# Slc26a2, Sulfate transporter in Mus musculus

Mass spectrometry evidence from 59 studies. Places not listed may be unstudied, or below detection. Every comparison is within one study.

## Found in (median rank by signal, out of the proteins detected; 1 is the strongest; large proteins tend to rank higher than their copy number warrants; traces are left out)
NCU10K cells  rank 490 of 3600 (1 study)
colon epithelial cells  rank 1100 of 5800 (4 studies, 710 to 1400)
colon epithelium (Mus musculus with Citrobacter rodentium)  rank 1200 of 6300 (1 study)
distal colon  rank 1200 of 6000 (1 study)
proximal colon  rank 1400 of 5900 (1 study)
intestinal epithelial cells  rank 1700 of 7300 (1 study)
Hepa 1-6 cells  rank 1600 of 6100 (2 studies, 980 to 2200)
large intestine  rank 1800 of 7300 (1 study)
cecum  rank 1400 of 4200 (1 study)
pancreatic cancer cells  rank 1800 of 7100 (1 study)
submandibular gland  rank 1500 of 3900 (1 study)
MIN6 cells  rank 2300 of 8300 (1 study)
colon  rank 2200 of 7500 (5 studies, 1500 to 4000)
colon enterocytes  rank 990 of 1500 (1 study)
hepatoma cells  rank 2400 of 8600 (1 study)
colon absorptive progenitor cells  rank 1100 of 1600 (1 study)
late 1-cell embryo  rank 2100 of 5200 (2 studies, 1500 to 2800)
AML12 cells  rank 2300 of 5600 (2 studies, 2300 to 2400)
intestinal crypts  rank 2000 of 3800 (2 studies, 1900 to 2000)
ileum  rank 2500 of 6100 (1 study)
sublingual gland  rank 2000 of 3900 (1 study)
gastric epithelial cells  rank 2400 of 4400 (1 study)
small intestine epithelium  rank 2800 of 4900 (1 study)
T-cell blasts  rank 2600 of 4100 (1 study)
Paneth cells (Mus musculus with Salmonella enterica)  rank 2900 of 4600 (1 study)
nucleus pulposus  rank 2900 of 4300 (1 study)
calvarial osteoblasts  rank 3100 of 4800 (1 study)
Paneth cells  rank 3100 of 4600 (1 study)
fibroblasts  rank 4100 of 7900 (1 study)
bone marrow-derived macrophages  rank 4200 of 7800 (1 study)
intestine  rank 4300 of 7800 (2 studies, 4100 to 4500)
Th2 cells  rank 4500 of 7200 (1 study)
small intestine  rank 4400 of 6900 (1 study)
forebrain  rank 4800 of 7600 (1 study)
testis  rank 5100 of 8400 (3 studies, 3700 to 7200)
CD8+ T cells  rank 5000 of 7700 (1 study)
lung  rank 5700 of 8800 (2 studies, 5100 to 6300)

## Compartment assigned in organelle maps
plasma membrane  E14TG2a cells

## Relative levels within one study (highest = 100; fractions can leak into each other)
large intestine 100, stomach 14, gonadal adipose tissue 12, lung 9

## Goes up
Compound 27 Elovl1 inhibitor (7 days) vs vehicle, in membrane fraction of bone marrow cells from INR leukemic mice co-cultured with bone marrow endothelial cells: 2.3x (n=3)
48 h vs 0 h, in mouse embryonic stem cell-derived gastruloids: quantified only in 48 h (n=3)
IgE and IL-4 vs untreated, in cultured primary mouse mast cells: 2.2x (n=4)
IL-4 and IL-33 vs untreated, in cultured primary mouse mast cells: 1.9x (n=4)
IgE, IL-4 and IL-33 vs untreated, in cultured primary mouse mast cells: 2.8x (n=4)
osmotic stress (sucrose 450 mosm/L, 24 h) vs control medium, both mock transfected, in mouse embryonic fibroblast (MEF) cells: quantified only in mock osmotic (n=5)
cligosiban vs vehicle gel, both with imiquimod, in back skin of adult mice: 1.6x (n=6)
dietary restriction vs ad libitum feeding, in small intestinal crypts of young mice: 1.8x (n=4)

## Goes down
Myc knockout vs control, in splenic follicular B cells from mice, sorted and activated in culture with anti-IgM and IL-4 for 24 h: quantified only in Control (n=3)
Citrobacter rodentium infection (14 days) vs uninfected, in Dhps floxed mice, in isolated colonic epithelial cells of mice: 1.7x (n=4)
epithelial Dhps deletion vs floxed control, both infected with Citrobacter rodentium, in isolated colonic epithelial cells of mice: 1.5x (n=3)
wild-type C. rodentium-attached cells (6 dpi) vs uninfected, in EpCAM+ colonic epithelial cells sorted from distal colon of C57BL/6 mice: 3.9x (n=3)
CRM12 C. rodentium-attached cells (6 dpi) vs uninfected, in EpCAM+ colonic epithelial cells sorted from distal colon of C57BL/6 mice: 3.1x (n=3)
wild-type Citrobacter rodentium infection vs uninfected, in intestinal epithelial cells isolated from the colon of mice: 2.1x (n=2)

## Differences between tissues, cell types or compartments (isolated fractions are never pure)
villi vs crypts, both pair-fed, in Mus musculus: 1.8x higher (n=7)

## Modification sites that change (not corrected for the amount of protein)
S12 phosphorylation (Q62273): insulin stimulation vs no insulin, both untreated, in 3T3-L1 adipocytes differentiated in culture from fibroblasts: 14x higher (n=4)
S12 phosphorylation (Q62273): insulin (100 nM, 10 min) vs no insulin, in dexamethasone-treated cells, in mouse 3T3-L1 adipocytes differentiated in culture: 6.5x higher (n=4)
S12 phosphorylation (Q62273): pilocarpine-induced status epilepticus vs mock treatment, both 4 h after, diazepam given to both, in hippocampus of adult male C57BL/6N mice: 1.5x higher (n=4)
S12 phosphorylation (Q62273): pilocarpine-induced status epilepticus vs mock treatment, both 24 h after, diazepam given to both, in hippocampus of adult male C57BL/6N mice: 1.3x higher (n=4)
S12 phosphorylation (Q62273): Fgfr2 lacking exon 18 overexpression vs GFP, in mouse NMuMG mammary epithelial cells stably expressing the indicated construct: 1.6x higher (n=4)